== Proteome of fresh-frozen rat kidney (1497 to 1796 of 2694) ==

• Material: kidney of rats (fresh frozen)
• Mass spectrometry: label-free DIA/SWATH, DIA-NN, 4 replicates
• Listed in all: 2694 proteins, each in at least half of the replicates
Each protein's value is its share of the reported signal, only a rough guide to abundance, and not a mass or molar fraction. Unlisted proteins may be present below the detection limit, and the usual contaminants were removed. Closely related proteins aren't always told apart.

Gene	Protein	Amount (ppm)	Found in
Eif3i	Eukaryotic translation initiation factor 3 subunit I	30	4/4
C4	Complement C4	30	4/4
Pafah2	Platelet-activating factor acetylhydrolase 2, cytoplasmic	30	4/4
Pcmt1	Protein-L-isoaspartate(D-aspartate) O-methyltransferase	30	4/4
Trpv4	Transient receptor potential cation channel subfamily V member 4	30	4/4
Timm10	Mitochondrial import inner membrane translocase subunit Tim10	30	4/4
Uchl3	Ubiquitin carboxyl-terminal hydrolase isozyme L3	29	4/4
Baiap2	BAR/IMD domain-containing adapter protein 2	29	4/4
Ppp5c	Serine/threonine-protein phosphatase 5	29	4/4
Nlrx1	NLR family member X1	29	4/4
Arl6ip5	PRA1 family protein 3	29	4/4
Man2c1	Alpha-mannosidase 2C1	29	4/4
Slc1a1	Excitatory amino acid transporter 3	29	4/4
Vamp3/Vamp2	Vesicle-associated membrane protein 3	29	4/4
Ripor2	Rho family-interacting cell polarization regulator 2	29	4/4
Pon2	Serum paraoxonase/arylesterase 2	29	4/4
Tjp1	Tight junction protein ZO-1	29	4/4
Phf5a	PHD finger-like domain-containing protein 5A	29	4/4
Rnps1	RNA-binding protein with serine-rich domain 1	29	4/4
Glg1	Golgi apparatus protein 1	29	4/4
Slc12a3	Solute carrier family 12 member 3	29	4/4
Chchd6	MICOS complex subunit Mic25	29	4/4
Ptk2	Focal adhesion kinase 1	29	4/4
Map1lc3b/Map1lc3a	Microtubule-associated protein 1 light chain 3 beta	29	4/4
Mapk8ip3	C-Jun-amino-terminal kinase-interacting protein 3	29	4/4
Chd5	Chromodomain-helicase-DNA-binding protein 5	29	4/4
Ptpn6	Tyrosine-protein phosphatase non-receptor type 6	29	4/4
Pea15	Astrocytic phosphoprotein PEA-15	29	4/4
Nckap1	Nck-associated protein 1	29	4/4
Ube2z	Ubiquitin-conjugating enzyme E2 Z	29	4/4
Nup85	Nuclear pore complex protein Nup85	29	3/4
Emc2	ER membrane protein complex subunit 2	29	4/4
Impa2	Inositol monophosphatase 2	29	4/4
Dnajc17	DnaJ homolog subfamily C member 17	29	3/4
Rae1	mRNA export factor	29	4/4
Ccdc22	Coiled-coil domain-containing protein 22	29	4/4
Tecr	Very-long-chain enoyl-CoA reductase	28	4/4
Vars1	Valine--tRNA ligase	28	4/4
Ermp1	Endoplasmic reticulum metallopeptidase 1	28	4/4
Csnk2a1	Casein kinase II subunit alpha	28	4/4
Tor1aip1	Torsin-1A-interacting protein 1	28	4/4
Dnajc2	DnaJ homolog subfamily C member 2	28	4/4
Prxl2a	Peroxiredoxin-like 2A	28	4/4
Fcer1g	High affinity immunoglobulin epsilon receptor subunit gamma	28	4/4
F2	Prothrombin	28	4/4
Sorbs2	Sorbin and SH3 domain-containing protein 2	28	4/4
Wdr81	WD repeat-containing protein 81	28	4/4
Abcc3	ATP-binding cassette sub-family C member 3	28	4/4
Vps36	Vacuolar protein-sorting-associated protein 36	28	4/4
Rps6ka1	Ribosomal protein S6 kinase alpha-1	28	4/4
Fxr1	RNA-binding protein FXR1	28	4/4
Bin1	Myc box-dependent-interacting protein 1	28	4/4
Clcn5	H(+)/Cl(-) exchange transporter 5	28	4/4
Dclk1	Serine/threonine-protein kinase DCLK1	28	3/4
Dpy30	Protein dpy-30 homolog	28	4/4
Nat1	Arylamine N-acetyltransferase 1	28	4/4
Naxd	ATP-dependent (S)-NAD(P)H-hydrate dehydratase	28	4/4
Btd	Biotinidase	28	4/4
Usp7	Ubiquitin carboxyl-terminal hydrolase 7	28	4/4
Impdh2	Inosine-5'-monophosphate dehydrogenase 2	28	4/4
Myg1	MYG1 exonuclease	28	4/4
Hint3	Adenosine 5'-monophosphoramidase HINT3	28	4/4
Itpr3	Inositol 1,4,5-trisphosphate-gated calcium channel ITPR3	28	4/4
Coq7	NADPH-dependent 3-demethoxyubiquinone 3-hydroxylase, mitochondrial	28	4/4
Slc16a7	Monocarboxylate transporter 2	27	4/4
Dmac2l	ATP synthase subunit s, mitochondrial	27	4/4
Psmf1	Proteasome inhibitor PI31 subunit	27	4/4
Hsd17b11	Estradiol 17-beta-dehydrogenase 11	27	4/4
Yars1	Tyrosine--tRNA ligase, cytoplasmic	27	4/4
Prep	Prolyl endopeptidase	27	4/4
Pygl	Glycogen phosphorylase, liver form	27	4/4
Icam1	Intercellular adhesion molecule 1	27	4/4
Stmn1	Stathmin	27	4/4
Rab34	Ras-related protein Rab-34	27	4/4
Hdgfl3	Hepatoma-derived growth factor-related protein 3	27	4/4
Nap1l4	Nucleosome assembly protein 1-like 4	27	4/4
Tbrg4	FAST kinase domain-containing protein 4	27	4/4
Stx4	Syntaxin-4	27	4/4
Gaa	Lysosomal alpha-glucosidase	27	4/4
Gde1	Glycerophosphodiester phosphodiesterase 1	27	4/4
Add2	Beta-adducin	27	2/4
Atp1b3	Sodium/potassium-transporting ATPase subunit beta-3	27	4/4
Map2k1	Dual specificity mitogen-activated protein kinase kinase 1	27	4/4
Srprb	Signal recognition particle receptor subunit beta	27	4/4
Faf2	FAS-associated factor 2	27	4/4
Rin1	Ras and Rab interactor 1	27	4/4
Maip1	m-AAA protease-interacting protein 1, mitochondrial	27	4/4
Gsta5	Glutathione S-transferase alpha-5	27	4/4
A0JPQ1	Uncharacterized protein C7orf57 homolog	27	4/4
Bcl2l1	Bcl-2-like protein 1	27	4/4
Atp6v0a1	V-type proton ATPase 116 kDa subunit a 1	27	4/4
Lzic	Protein LZIC	27	4/4
Prrc1	Protein PRRC1	27	4/4
Fhit	Bis(5'-adenosyl)-triphosphatase	27	4/4
Abhd16a	Phosphatidylserine lipase ABHD16A	27	4/4
Serping1	Plasma protease C1 inhibitor	26	4/4
Dnah1	Dynein axonemal heavy chain 1	26	4/4
Stk24	Serine/threonine-protein kinase 24	26	4/4
Igfbp6	Insulin-like growth factor-binding protein 6	26	4/4
Gtf2i	General transcription factor II-I	26	4/4
Clpb	Mitochondrial disaggregase	26	4/4
Ndufaf4	NADH dehydrogenase [ubiquinone] 1 alpha subcomplex assembly factor 4	26	4/4
Sult1a1	Sulfotransferase 1A1	26	4/4
Eif5b	Eukaryotic translation initiation factor 5B	26	4/4
Coq6	Ubiquinone biosynthesis monooxygenase COQ6, mitochondrial	26	4/4
P3h1	Prolyl 3-hydroxylase 1	26	4/4
Nrdc	Nardilysin	26	4/4
Dek	Protein DEK	26	4/4
Pef1	Peflin	26	4/4
Neu1	Sialidase-1	26	4/4
Yme1l1	ATP-dependent zinc metalloprotease YME1L1	26	4/4
Azgp1	Zinc-alpha-2-glycoprotein	26	4/4
Tmed7	Transmembrane emp24 domain-containing protein 7	26	4/4
Serpina6	Corticosteroid-binding globulin	26	4/4
Pcyox1	Prenylcysteine oxidase 1	26	4/4
Gusb	Beta-glucuronidase	26	4/4
Sdc2	Syndecan-2	26	4/4
Map1b	Microtubule-associated protein 1B	26	3/4
Kpna1	Importin subunit alpha-5	26	4/4
Ndrg3	Protein NDRG3	26	4/4
Fam234a	Protein FAM234A	26	4/4
Ilf3	Interleukin enhancer-binding factor 3	26	4/4
Pde12	2',5'-phosphodiesterase 12	26	4/4
Gga3	ADP-ribosylation factor-binding protein GGA3	26	4/4
Aebp1	Adipocyte enhancer-binding protein 1	26	4/4
Cul5	Cullin-5	26	4/4
Klc4	Kinesin light chain 4	26	4/4
Atxn10	Ataxin-10	25	4/4
Maob	Amine oxidase [flavin-containing] B	25	4/4
Xpo1	Exportin-1	25	4/4
Tsc22d1	TSC22 domain family protein 1	25	4/4
Cacna1s	Voltage-dependent L-type calcium channel subunit alpha-1S	25	4/4
Hras/Nras	GTPase HRas	25	4/4
Wasl	Actin nucleation-promoting factor WASL	25	4/4
Ctps2	CTP synthase 2	25	4/4
Washc1	WASH complex subunit 1	25	4/4
Sugt1	Protein SGT1 homolog	25	4/4
Ppat	Amidophosphoribosyltransferase	25	4/4
Numb	Protein numb homolog	25	4/4
Cd81	CD81 antigen	25	4/4
Akt2	RAC-beta serine/threonine-protein kinase	25	4/4
Arf4/Arf5	ADP-ribosylation factor 4	25	4/4
Uba5	Ubiquitin-like modifier-activating enzyme 5	25	4/4
Pfkp	ATP-dependent 6-phosphofructokinase, platelet type	25	4/4
Manba	Beta-mannosidase	25	4/4
Abcf1	ATP-binding cassette sub-family F member 1	25	4/4
Enpp5	Ectonucleotide pyrophosphatase/phosphodiesterase family member 5	25	4/4
Atp2b4	Plasma membrane calcium-transporting ATPase 4	25	4/4
Ogt	UDP-N-acetylglucosamine--peptide N-acetylglucosaminyltransferase 110 kDa subunit	25	4/4
Exoc3	Exocyst complex component 3	25	4/4
Pals1	Protein PALS1	25	4/4
Vti1b	Vesicle transport through interaction with t-SNAREs homolog 1B	25	4/4
Tiprl	TIP41-like protein	25	4/4
Rexo2	Oligoribonuclease, mitochondrial	25	4/4
Palld	Palladin	25	4/4
Dtnb	Dystrobrevin beta	25	4/4
Mprip	Myosin phosphatase Rho-interacting protein	24	4/4
Tmem33	Transmembrane protein 33	24	4/4
Ufl1	E3 UFM1-protein ligase 1	24	4/4
Esrrb	Steroid hormone receptor ERR2	24	3/4
Ubr4	E3 ubiquitin-protein ligase UBR4	24	4/4
Cdipt	CDP-diacylglycerol--inositol 3-phosphatidyltransferase	24	4/4
Grm5	Metabotropic glutamate receptor 5	24	4/4
Edf1	Endothelial differentiation-related factor 1	24	4/4
Sirt2	NAD-dependent protein deacetylase sirtuin-2	24	4/4
Fdps	Farnesyl pyrophosphate synthase	24	4/4
Casp6	Caspase-6	24	4/4
Ubxn1	UBX domain-containing protein 1	24	4/4
Arl2	ADP-ribosylation factor-like protein 2	24	4/4
Tars2	Threonine--tRNA ligase, mitochondrial	24	4/4
Ptpmt1	Phosphatidylglycerophosphatase and protein-tyrosine phosphatase 1	24	4/4
Supv3l1	ATP-dependent RNA helicase SUPV3L1, mitochondrial	24	4/4
Ciao1	Probable cytosolic iron-sulfur protein assembly protein CIAO1	24	4/4
Mapre3	Microtubule-associated protein RP/EB family member 3	24	3/4
Bcar1	Breast cancer anti-estrogen resistance protein 1	24	3/4
Dhodh	Dihydroorotate dehydrogenase (quinone), mitochondrial	24	4/4
Tcn2	Transcobalamin-2	24	4/4
Acyp2	Acylphosphatase-2	24	4/4
Jup	Junction plakoglobin	24	4/4
Czib	CXXC motif containing zinc binding protein	24	4/4
Arglu1	Arginine and glutamate-rich protein 1	24	4/4
Thrap3	Thyroid hormone receptor-associated protein 3	24	4/4
Trim3	Tripartite motif-containing protein 3	24	4/4
Arfgef1/Arfgef2	Brefeldin A-inhibited guanine nucleotide-exchange protein 1	24	4/4
Csnk1a1	Casein kinase I isoform alpha	24	4/4
Git1	ARF GTPase-activating protein GIT1	24	4/4
Cr1l	Complement component receptor 1-like protein	24	4/4
Slc22a5	Organic cation/carnitine transporter 2	23	4/4
Puf60	Poly(U)-binding-splicing factor PUF60	23	4/4
Ptp4a1	Protein tyrosine phosphatase type IVA 1	23	4/4
Nup93	Nuclear pore complex protein Nup93	23	4/4
Zc3h15	Zinc finger CCCH domain-containing protein 15	23	4/4
A1cf	APOBEC1 complementation factor	23	4/4
Ciapin1	Anamorsin	23	4/4
Abcb7	Iron-sulfur clusters transporter ABCB7, mitochondrial	23	4/4
Rab29	Ras-related protein Rab-7L1	23	4/4
Tmco1	Calcium load-activated calcium channel	23	4/4
Mrpl40	Large ribosomal subunit protein mL40	23	4/4
Sncg	Gamma-synuclein	23	4/4
Arg2	Arginase-2, mitochondrial	23	4/4
Klhl10	Kelch-like protein 10	23	4/4
Eif2s3	Eukaryotic translation initiation factor 2 subunit 3, X-linked	23	4/4
Nenf	Neudesin	23	4/4
Abcb1	ATP-dependent translocase ABCB1	23	4/4
Osgep	tRNA N6-adenosine threonylcarbamoyltransferase	23	4/4
Yipf4	Protein YIPF4	23	4/4
Cirbp	Cold-inducible RNA-binding protein	23	4/4
Plaa	Phospholipase A-2-activating protein	23	4/4
Cog6	Conserved oligomeric Golgi complex subunit 6	23	4/4
Ptpra	Receptor-type tyrosine-protein phosphatase alpha	23	4/4
Myo5a	Unconventional myosin-Va	23	4/4
Rhot2	Mitochondrial Rho GTPase 2	23	4/4
Dut	Deoxyuridine 5'-triphosphate nucleotidohydrolase	23	4/4
Prpsap2	Phosphoribosyl pyrophosphate synthase-associated protein 2	23	4/4
Dcps	m7GpppX diphosphatase	23	4/4
Coq3	Ubiquinone biosynthesis O-methyltransferase, mitochondrial	23	4/4
Top2a	DNA topoisomerase 2-alpha	23	4/4
Lpcat3	Lysophospholipid acyltransferase 5	23	4/4
Ufd1	Ubiquitin recognition factor in ER-associated degradation protein 1	23	4/4
Pon1	Serum paraoxonase/arylesterase 1	23	3/4
Tgfb1i1	Transforming growth factor beta-1-induced transcript 1 protein	23	4/4
Snx17	Sorting nexin-17	23	4/4
Dhcr7	7-dehydrocholesterol reductase	23	3/4
Ublcp1	Ubiquitin-like domain-containing CTD phosphatase 1	23	3/4
Ccs	Copper chaperone for superoxide dismutase	22	4/4
Gipc2	PDZ domain-containing protein GIPC2	22	4/4
Stxbp5	Syntaxin-binding protein 5	22	4/4
Acbd5	Acyl-CoA-binding domain-containing protein 5	22	4/4
Plbd2	Putative phospholipase B-like 2	22	4/4
Nek7	Serine/threonine-protein kinase Nek7	22	4/4
Ubl4a	Ubiquitin-like protein 4A	22	4/4
Rbm8a	RNA-binding protein 8A	22	4/4
Mfn2	Mitofusin-2	22	4/4
Rmdn2	Regulator of microtubule dynamics protein 2	22	4/4
Ppp2ca	Serine/threonine-protein phosphatase 2A catalytic subunit alpha isoform	22	4/4
Cav1	Caveolin-1	22	4/4
Gucy1a1	Guanylate cyclase soluble subunit alpha-1	22	4/4
Slc44a4	Choline transporter-like protein 4	22	4/4
Ropn1	Ropporin-1	22	2/4
Map1a	Microtubule-associated protein 1A	22	3/4
Ccdc47	PAT complex subunit CCDC47	22	4/4
Hsdl1	Inactive hydroxysteroid dehydrogenase-like protein 1	22	3/4
Gyg1	Glycogenin-1	22	4/4
Emb	Embigin	22	4/4
Dnph1	5-hydroxymethyl-dUMP N-hydrolase	22	4/4
Allc	Probable inactive allantoicase	22	2/4
Rap2b	Ras-related protein Rap-2b	22	4/4
Ttgn1	Trans-Golgi network integral membrane protein TGN38	22	4/4
Man2a1	Alpha-mannosidase 2	22	4/4
Serpina3m	Serine protease inhibitor A3M	22	4/4
Srp54	Signal recognition particle subunit SRP54	22	4/4
Nup88	Nuclear pore complex protein Nup88	22	4/4
Ei24	Etoposide-induced protein 2.4 homolog	22	4/4
Niban2	Protein Niban 2	22	4/4
Mrpl17	Large ribosomal subunit protein bL17m	22	4/4
Nmt1	Glycylpeptide N-tetradecanoyltransferase 1	22	4/4
Cpne1	Copine-1	21	4/4
Rab31	Ras-related protein Rab-31	21	4/4
Bles03	UPF0696 protein C11orf68 homolog	21	4/4
Siae	Sialate O-acetylesterase	21	4/4
Mtr	Methionine synthase	21	4/4
Prpf38b	Pre-mRNA-splicing factor 38B	21	3/4
Nop58	Nucleolar protein 58	21	4/4
Top1	DNA topoisomerase 1	21	4/4
Cdc42bpb	Serine/threonine-protein kinase MRCK beta	21	4/4
Pars2	Probable proline--tRNA ligase, mitochondrial	21	4/4
Atp2b2	Plasma membrane calcium-transporting ATPase 2	21	4/4
Usp10	Ubiquitin carboxyl-terminal hydrolase 10	21	4/4
Pawr	PRKC apoptosis WT1 regulator protein	21	4/4
Igf1	Insulin-like growth factor 1	21	3/4
Synrg	Synergin gamma	21	4/4
Oga	Protein O-GlcNAcase	21	4/4
Rab8b	Ras-related protein Rab-8B	21	3/4
Ilf2	Interleukin enhancer-binding factor 2	21	4/4
Chkb	Choline/ethanolamine kinase	21	4/4
Ero1a	ERO1-like protein alpha	21	4/4
Esyt1	Extended synaptotagmin-1	21	4/4
Fbxo6	F-box only protein 6	21	4/4
Metap2	Methionine aminopeptidase 2	21	4/4
Efhd2	EF-hand domain-containing protein D2	21	4/4
Tsg101	Tumor susceptibility gene 101 protein	21	4/4
Ppt1	Palmitoyl-protein thioesterase 1	21	4/4
Ncbp2	Nuclear cap-binding protein subunit 2	21	4/4
Gpd2	Glycerol-3-phosphate dehydrogenase, mitochondrial	20	4/4
Pycr2	Pyrroline-5-carboxylate reductase 2	20	4/4
Nphs2	Podocin	20	4/4
Glyr1	Cytokine-like nuclear factor N-PAC	20	4/4
Camk2d	Calcium/calmodulin-dependent protein kinase type II subunit delta	20	4/4
Mettl26	Methyltransferase-like 26	20	4/4
Aldh1b1	Aldehyde dehydrogenase X, mitochondrial	20	2/4
Golga7	Golgin subfamily A member 7	20	3/4
Fkbp8	Peptidyl-prolyl cis-trans isomerase FKBP8	20	4/4
Kifbp	KIF-binding protein	20	3/4
Ctbp1	C-terminal-binding protein 1	20	4/4
Farp1	FERM, ARHGEF and pleckstrin domain-containing protein 1	20	4/4
Septin5	Septin-5	20	4/4
Ptbp3	Polypyrimidine tract-binding protein 3	20	4/4
Ecsit	Evolutionarily conserved signaling intermediate in Toll pathway, mitochondrial	20	4/4
Fam107b	Protein FAM107B	20	4/4
F9	Coagulation factor IX	20	4/4